## Sus scrofa AKR1D1, 3-oxo-5-beta-steroid 4-dehydrogenase isoform 1 [F1SNJ5]

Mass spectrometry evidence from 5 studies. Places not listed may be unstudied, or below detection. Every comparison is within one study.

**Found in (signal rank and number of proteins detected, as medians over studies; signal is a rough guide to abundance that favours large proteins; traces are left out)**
  liver | rank 52 of 3700 (2 studies, 39 to 64)

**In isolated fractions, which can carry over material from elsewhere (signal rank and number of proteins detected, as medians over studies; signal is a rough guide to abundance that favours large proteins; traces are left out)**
  liver, cytosol | rank 23 of 1300 (1 study)
  liver, microsomes | rank 130 of 1800 (1 study)
  liver, microsomes | rank 240 of 1600 (1 study)

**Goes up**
  240 days vs 60 days of age — backfat of Ningxiang barrow pigs — 1.9-fold (n=3)